## Cytoplasmic aconitate hydratase (aco-1) in Caenorhabditis elegans [Q23500]

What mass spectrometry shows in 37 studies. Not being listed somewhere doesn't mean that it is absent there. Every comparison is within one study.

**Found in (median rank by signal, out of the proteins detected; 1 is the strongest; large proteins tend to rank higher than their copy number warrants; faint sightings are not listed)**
- larva | no. 43 of 3300 (1 study)
- dauer larva | no. 60 of 3100 (1 study)
- whole animal | no. 90 of 4700 (4 studies, 29 to 150)
- young adult | no. 84 of 3000 (4 studies, 46 to 170)
- L4 larva | no. 150 of 3800 (2 studies, 95 to 200)
- gonad | no. 160 of 2500 (1 study)
- whole body | no. 240 of 4700 (11 studies, middle half 120 to 260)
- whole organism | no. 220 of 3800 (7 studies, 120 to 460)
- embryo | no. 200 of 1900 (1 study)
- intestine | no. 230 of 2100 (1 study)
- whole body (Caenorhabditis elegans with Salmonella enterica) | no. 100 of 320 (1 study)
- whole worm | no. 230 of 1400 (1 study)
- adult worm | no. 290 of 2100 (1 study)
- gravid adult | no. 480 of 3400 (1 study)
- germline | no. 370 of 720 (1 study)

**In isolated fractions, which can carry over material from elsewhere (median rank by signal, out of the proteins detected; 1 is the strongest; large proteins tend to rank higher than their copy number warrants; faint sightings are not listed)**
- whole-animal lysate, insoluble fraction | no. 42 of 2700 (1 study)
- whole animal, insoluble fraction | no. 100 of 3900 (1 study)
- whole-animal lysate, soluble fraction | no. 150 of 4000 (1 study)
- whole animal, polysomes | no. 390 of 2900 (1 study)
- larva, soluble fraction | no. 240 of 790 (1 study)
- L4 larva, mitochondria | no. 660 of 5900 (1 study)

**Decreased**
- adult day 10 vs adult day 1, in single whole adult Caenorhabditis elegans worms: 3.7× (n=10)
- adult day 5 vs adult day 1, in single whole adult Caenorhabditis elegans worms: 1.7× (n=11)
- adult day 10 vs adult day 5, in single whole adult Caenorhabditis elegans worms: 2.3× (n=10)
- day 6 vs day 0, wild type, in insoluble protein aggregates from Caenorhabditis elegans: 2.1× (n=3)
- day 15 vs day 1 of adulthood, wild type, in whole adult C. elegans worms: 3× (n=4)
- adult day 12 vs adult day 2, both control RNAi, in whole adult Caenorhabditis elegans worms fed E. coli HT115: 2.5× (n=5)

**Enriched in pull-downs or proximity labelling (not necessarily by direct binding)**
- TurboID::PRG-1 pull-down vs TurboID::PIE-1 3'UTR control, in TurboID proximity-labelling pull-downs from adult Caenorhabditis elegans: 5.2× (n=3)